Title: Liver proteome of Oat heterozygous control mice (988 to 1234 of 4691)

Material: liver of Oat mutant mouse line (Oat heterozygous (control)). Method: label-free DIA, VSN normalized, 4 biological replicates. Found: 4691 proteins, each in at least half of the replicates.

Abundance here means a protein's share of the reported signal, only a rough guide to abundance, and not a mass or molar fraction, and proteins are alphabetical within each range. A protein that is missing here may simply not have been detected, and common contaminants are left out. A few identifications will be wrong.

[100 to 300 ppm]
gene	protein id	protein
Acbd5	Q5XG73	Acyl-CoA-binding domain-containing protein 5
Acy3	Q91XE4	N-acyl-aromatic-L-amino acid amidohydrolase (carboxylate-forming)
Agl	F8VPN4	Amylo-1,6-glucosidase, 4-alpha-glucanotransferase
Agpat2	Q8K3K7	1-acyl-sn-glycerol-3-phosphate acyltransferase beta
Alcam	Q61490	CD166 antigen
Aldh16a1	Q571I9	Aldehyde dehydrogenase family 16 member A1
Anxa7	Q07076	Annexin A7
Ap1g1	P22892	AP-1 complex subunit gamma-1
Ap2m1	P84091	AP-2 complex subunit mu
Arf6	P62331	ADP-ribosylation factor 6
Arpc5	Q9CPW4	Actin-related protein 2/3 complex subunit 5
Bub3	Q9WVA3	Mitotic checkpoint protein BUB3
Ca5a	P23589	Carbonic anhydrase 5A, mitochondrial
Ces1a	E9PYP1	Carboxylic ester hydrolase
Clec4f	P70194	C-type lectin domain family 4 member F
Clta	O08585	Clathrin light chain A
Clybl	Q8R4N0	Citramalyl-CoA lyase, mitochondrial
Cmpk1	Q9DBP5	UMP-CMP kinase
Commd2	Q8BXC6	COMM domain-containing protein 2
Cope	O89079	Coatomer subunit epsilon
Coq9	Q8K1Z0	Ubiquinone biosynthesis protein COQ9, mitochondrial
Cox6b1	P56391	Cytochrome c oxidase subunit 6B1
Cttn	Q60598	Src substrate cortactin
Cyp2c68	K7N6C2	Cytochrome P450, family 2, subfamily c, polypeptide 68
Dad1	P61804	Dolichyl-diphosphooligosaccharide--protein glycosyltransferase subunit DAD1
Dbi	P31786	Acyl-CoA-binding protein
Dcakd	Q8BHC4	Dephospho-CoA kinase domain-containing protein
Ddx17	Q501J6	Probable ATP-dependent RNA helicase DDX17
Dnajc3	Q91YW3	DnaJ homolog subfamily C member 3
Ehd3	Q9QXY6	EH domain-containing protein 3
Eif3i	Q9QZD9	Eukaryotic translation initiation factor 3 subunit I
Eif4a3	Q91VC3	Eukaryotic initiation factor 4A-III
Elp3	Q9CZX0	Elongator complex protein 3
Emc1	Q8C7X2	ER membrane protein complex subunit 1
Eno3	P21550	Beta-enolase
Fggy	A2AJL3	FGGY carbohydrate kinase domain-containing protein
Fkbp3	Q62446	Peptidyl-prolyl cis-trans isomerase FKBP3
Gfm1	Q8K0D5	Elongation factor G, mitochondrial
Gldc	Q91W43	Glycine dehydrogenase (decarboxylating), mitochondrial
Gmps	Q3THK7	GMP synthase [glutamine-hydrolyzing]
Gne	Q91WG8	Bifunctional UDP-N-acetylglucosamine 2-epimerase/N-acetylmannosamine kinase
Gstm7	Q80W21	Glutathione S-transferase Mu 7
Hnrnpa0	Q9CX86	Heterogeneous nuclear ribonucleoprotein A0
Hnrnpul2	Q00PI9	Heterogeneous nuclear ribonucleoprotein U-like protein 2
Hsd3b5	Q61694	NADPH-dependent 3-keto-steroid reductase Hsd3b5
Hsd3b7	Q9EQC1	3 beta-hydroxysteroid dehydrogenase type 7
Idh3b	Q91VA7	Isocitrate dehydrogenase
Igf2bp3	Q9CPN8	Insulin-like growth factor 2 mRNA-binding protein 3
Iqgap1	Q9JKF1	Ras GTPase-activating-like protein IQGAP1
Kctd12	Q6WVG3	BTB/POZ domain-containing protein KCTD12
Keg1	Q9DCY0	Glycine N-acyltransferase-like protein Keg1
Ktn1	Q61595	Kinectin
Lypla1	P97823	Acyl-protein thioesterase 1
Matr3	Q8K310	Matrin-3
Mlec	Q6ZQI3	Malectin
Mpp1	P70290	55 kDa erythrocyte membrane protein
Mri1	Q9CQT1	Methylthioribose-1-phosphate isomerase
Mrpl12	Q9DB15	Large ribosomal subunit protein bL12m
Myh10	Q61879	Myosin-10
Myo18a	Q9JMH9	Unconventional myosin-XVIIIa
Naxd	Q9CZ42	ATP-dependent (S)-NAD(P)H-hydrate dehydratase
Ndufa11	Q9D8B4	NADH dehydrogenase [ubiquinone] 1 alpha subcomplex subunit 11
Ndufa8	Q9DCJ5	NADH dehydrogenase [ubiquinone] 1 alpha subcomplex subunit 8
Nup188	Q6ZQH8	Nucleoporin NUP188
Pafah1b1	P63005	Platelet-activating factor acetylhydrolase IB subunit beta
Picalm	Q7M6Y3	Phosphatidylinositol-binding clathrin assembly protein
Plec	Q9QXS1	Plectin
Ppcs	Q8VDG5	Phosphopantothenate--cysteine ligase
Preb	Q9WUQ2	Guanine nucleotide-exchange factor SEC12
Psmb3	Q9R1P1	Proteasome subunit beta type-3
Psmc4	P54775	26S proteasome regulatory subunit 6B
Ranbp1	P34022	Ran-specific GTPase-activating protein
Rdh9	Q8K5C8	Cis-retinol/androgen dehydrogenase type 3
Rpl35	Q6ZWV7	Large ribosomal subunit protein uL29
Rps5	P97461	Small ribosomal subunit protein uS7
S100a9	P31725	Protein S100-A9
Sarnp	Q9D1J3	SAP domain-containing ribonucleoprotein
Scfd1	Q8BRF7	Sec1 family domain-containing protein 1
Scrn2	Q8VCA8	Secernin-2
Sec24a	Q3U2P1	Protein transport protein Sec24A
Sec61a1	P61620	Protein transport protein Sec61 subunit alpha isoform 1
Sec63	Q8VHE0	Translocation protein SEC63 homolog
Septin2	P42208	Septin-2
Serpinb6	Q60854	Serpin B6
Serpinf2	Q61247	Alpha-2-antiplasmin
Sf3b1	Q99NB9	Splicing factor 3B subunit 1
Sfxn2	Q925N2	Sideroflexin-2
Slc37a4	A0A1L1SUI3	Solute carrier family 37 (glucose-6-phosphate transporter), member 4
Slc4a1	P04919	Band 3 anion transport protein
Snrpd3	P62320	Small nuclear ribonucleoprotein Sm D3
Sparc	P07214	SPARC
Spcs2	Q9CYN2	Signal peptidase complex subunit 2
Ssb	P32067	Lupus La protein homolog
Steap4	Q923B6	Metalloreductase STEAP4
Stoml2	Q99JB2	Stomatin-like protein 2, mitochondrial
Sult2a5	K7N6K9	Sulfotransferase
Tagln2	Q9WVA4	Transgelin-2
Tfg	Q9Z1A1	TFG protein
Tpd52l2	Q9CYZ2	Tumor protein D54
Txndc12	Q9CQU0	Thioredoxin domain-containing protein 12
Ube2d3	P61079	Ubiquitin-conjugating enzyme E2 D3
Ube2l3	P68037	Ubiquitin-conjugating enzyme E2 L3
Ubxn1	Q922Y1	UBX domain-containing protein 1
Usp14	Q9JMA1	Ubiquitin carboxyl-terminal hydrolase 14
Usp9x	P70398	Ubiquitin carboxyl-terminal hydrolase 9X
Vps26a	P40336	Vacuolar protein sorting-associated protein 26A

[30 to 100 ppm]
gene	accession	name
Abce1	P61222	ATP-binding cassette sub-family E member 1
Acadsb	Q9DBL1	Short/branched chain specific acyl-CoA dehydrogenase, mitochondrial
Adi1	Q99JT9	Acireductone dioxygenase
Afmid	Q8K4H1	Kynurenine formamidase
Agt	P11859	Angiotensinogen
Ak4	Q9WUR9	Adenylate kinase 4, mitochondrial
Akap11	E9Q774	A kinase (PRKA) anchor protein 11
Akr1b1	P45376	Aldo-keto reductase family 1 member B1
Anp32a	O35381	Acidic leucine-rich nuclear phosphoprotein 32 family member A
Anxa11	P97384	Annexin A11
Ap1m1	P35585	AP-1 complex subunit mu-1
Ap2b1	Q9DBG3	AP-2 complex subunit beta
Apex1	P28352	DNA repair nuclease/redox regulator APEX1
Apoh	Q01339	Beta-2-glycoprotein 1
Arpc1b	Q9WV32	Actin-related protein 2/3 complex subunit 1B
Bcl2l13	P59017	Bcl-2-like protein 13
Bzw1	Q9CQC6	eIF5-mimic protein 2
Cad	B2RQC6	Multifunctional protein CAD
Cand2	Q6ZQ73	Cullin-associated NEDD8-dissociated protein 2
Capza1	P47753	F-actin-capping protein subunit alpha-1
Ccs	Q9WU84	Copper chaperone for superoxide dismutase
Cdc42	P60766	Cell division control protein 42 homolog
Chchd2	Q9D1L0	Coiled-coil-helix-coiled-coil-helix domain-containing protein 2
Clic1	Q9Z1Q5	Chloride intracellular channel protein 1
Clptm1	Q8VBZ3	Putative lipid scramblase CLPTM1
Cnn3	Q9DAW9	Calponin-3
Cobll1	Q3UMF0	Cordon-bleu protein-like 1
Col18a1	P39061	Collagen alpha-1(XVIII) chain
Ctsa	P16675	Lysosomal protective protein
Cyp2c50	Q91X77	Cytochrome P450 2C50
Cyp2j5	O54749	Cytochrome P450 2J5
Ddx21	Q9JIK5	Nucleolar RNA helicase 2
Dhcr7	O88455	7-dehydrocholesterol reductase
Dhrs7b	Q99J47	Dehydrogenase/reductase SDR family member 7B
Dnaja3	Q99M87	DnaJ homolog subfamily A member 3, mitochondrial
Dpm1	O70152	Dolichol-phosphate mannosyltransferase subunit 1
Echdc1	Q9D9V3	Ethylmalonyl-CoA decarboxylase
Ecpas	Q6PDI5	Proteasome adapter and scaffold protein ECM29
Efhd2	Q9D8Y0	EF-hand domain-containing protein D2
Ehd1	Q9WVK4	EH domain-containing protein 1
Eif1	P48024	Eukaryotic translation initiation factor 1
Eif3g	Q9Z1D1	Eukaryotic translation initiation factor 3 subunit G
Eif5	P59325	Eukaryotic translation initiation factor 5
Ethe1	Q9DCM0	Persulfide dioxygenase ETHE1, mitochondrial
F2	P19221	Prothrombin
FAM120A	Q6A0A9	Constitutive coactivator of PPAR-gamma-like protein 1
Fbll1	Q80WS3	RNA 2'-O-methyltransferase FBLL1
Fech	P22315	Ferrochelatase, mitochondrial
Fkbp1a	P26883	Peptidyl-prolyl cis-trans isomerase FKBP1A
Fubp1	Q91WJ8	Far upstream element-binding protein 1
Ggcx	Q9QYC7	Vitamin K-dependent gamma-carboxylase
Gls2	Q571F8	Glutaminase liver isoform, mitochondrial
Gm20425	E9Q035	Predicted gene 20425
Gstm5	P48774	Glutathione S-transferase Mu 5
Gusb	P12265	Beta-glucuronidase
H2az1	P0C0S6	Histone H2A.Z
Hdhd3	Q9CYW4	Haloacid dehalogenase-like hydrolase domain-containing protein 3
Hnrnpf	Q9Z2X1	Heterogeneous nuclear ribonucleoprotein F
Hsd17b6	Q9R092	17-beta-hydroxysteroid dehydrogenase type 6
Impa1	O55023	Inositol monophosphatase 1
Ipo7	Q9EPL8	Importin-7
Itih4	A6X935	Inter alpha-trypsin inhibitor, heavy chain 4
Lgals1	P16045	Galectin-1
Macroh2a1	Q9QZQ8	Core histone macro-H2A.1
Marcks	P26645	Myristoylated alanine-rich C-kinase substrate
Mars1	Q68FL6	Methionine--tRNA ligase, cytoplasmic
Mcm5	P49718	DNA replication licensing factor MCM5
Mgst3	Q9CPU4	Glutathione S-transferase 3, mitochondrial
Mrpl37	Q921S7	Large ribosomal subunit protein mL37
Mtnd5	P03921	NADH-ubiquinone oxidoreductase chain 5
Mtx1	P47802	Metaxin-1
Mvp	Q9EQK5	Major vault protein
Mydgf	Q9CPT4	Myeloid-derived growth factor
Myg1	Q9JK81	MYG1 exonuclease
Myh11	O08638	Myosin-11
Myh14	Q6URW6	Myosin-14
Nampt	Q99KQ4	Nicotinamide phosphoribosyltransferase
Nceh1	Q8BLF1	Neutral cholesterol ester hydrolase 1
Ncln	Q8VCM8	BOS complex subunit NCLN
Ndufb6	Q3UIU2	NADH dehydrogenase [ubiquinone] 1 beta subcomplex subunit 6
Ndufb7	Q9CR61	NADH dehydrogenase [ubiquinone] 1 beta subcomplex subunit 7
Nsdhl	Q9R1J0	Sterol-4-alpha-carboxylate 3-dehydrogenase, decarboxylating
Nudt19	P11930	Acyl-coenzyme A diphosphatase NUDT19
Numa1	E9Q7G0	Nuclear mitotic apparatus protein 1
Pabpc4	Q6PHQ9	Polyadenylate-binding protein
Pdlim1	O70400	PDZ and LIM domain protein 1
Pgls	Q9CQ60	6-phosphogluconolactonase
Pgm5	Q8BZF8	Phosphoglucomutase-like protein 5
Plaa	P27612	Phospholipase A-2-activating protein
Ppp1r7	Q3UM45	Protein phosphatase 1 regulatory subunit 7
Prmt1	Q9JIF0	Protein arginine N-methyltransferase 1
Psmd7	P26516	26S proteasome non-ATPase regulatory subunit 7
Ptges3	Q9R0Q7	Prostaglandin E synthase 3
Ptma	P26350	Prothymosin alpha
Ptms	Q9D0J8	Parathymosin
Rab1a	P62821	Ras-related protein Rab-1A
Rbm14	Q8C2Q3	RNA-binding protein 14
Rbm3	O89086	RNA-binding protein 3
Rbm39	Q8VH51	RNA-binding protein 39
Rpl36	P47964	Large ribosomal subunit protein eL36
RTRAF	Q9CQE8	RNA transcription, translation and transport factor protein
Sec22b	O08547	Vesicle-trafficking protein SEC22b
Sec23ip	Q6NZC7	SEC23-interacting protein
Serbp1	Q9CY58	SERPINE1 mRNA-binding protein 1
Sf3a1	Q8K4Z5	Splicing factor 3A subunit 1
Sh3bgrl	Q9JJU8	Adapter Sh3bgrl
Slc26a1	P58735	Sulfate anion transporter 1
Slc67a1	Q78KK3	Solute carrier family 22 member 18
Snrnp70	Q62376	U1 small nuclear ribonucleoprotein 70 kDa
Snrpf	P62307	Small nuclear ribonucleoprotein F
Snx3	O70492	Sorting nexin-3
Snx4	Q91YJ2	Sorting nexin-4
Srp68	Q8BMA6	Signal recognition particle subunit SRP68
Srp72	F8VQC1	Signal recognition particle subunit SRP72
Srpra	Q9DBG7	Signal recognition particle receptor subunit alpha
Srrm2	Q8BTI8	Serine/arginine repetitive matrix protein 2
Srsf7	Q8BL97	Serine/arginine-rich splicing factor 7
Steap3	Q8CI59	Metalloreductase STEAP3
Strap	Q9Z1Z2	Serine-threonine kinase receptor-associated protein
Sts	P50427	Steryl-sulfatase
Tbl2	Q9R099	Transducin beta-like protein 2
Tfr2	Q9JKX3	Transferrin receptor protein 2
Thrap3	Q569Z6	Thyroid hormone receptor-associated protein 3
Timm13	P62075	Mitochondrial import inner membrane translocase subunit Tim13
Timm50	Q9D880	Mitochondrial import inner membrane translocase subunit TIM50
Tjp3	Q9QXY1	Tight junction protein ZO-3
Tm9sf4	Q8BH24	Transmembrane 9 superfamily member 4
Tmed9	Q99KF1	Transmembrane emp24 domain-containing protein 9
Tmem214	Q8BM55	Transmembrane protein 214
Tmx1	Q8VBT0	Thioredoxin-related transmembrane protein 1
Tnpo3	Q6P2B1	Transportin-3
Tomm40	Q9QYA2	Mitochondrial import receptor subunit TOM40 homolog
Tpp1	O89023	Tripeptidyl-peptidase 1
Tsfm	Q9CZR8	Elongation factor Ts, mitochondrial
Tstd1	E9PY03	Thiosulfate sulfurtransferase (rhodanese)-like domain-containing 1
Txnrd1	Q9JMH6	Thioredoxin reductase 1, cytoplasmic
U2af2	P26369	Splicing factor U2AF 65 kDa subunit
Ubr4	A2AN08	E3 ubiquitin-protein ligase UBR4
Umps	P13439	Uridine 5'-monophosphate synthase
Xpo1	Q6P5F9	Exportin-1
Ywhab	Q9CQV8	14-3-3 protein beta/alpha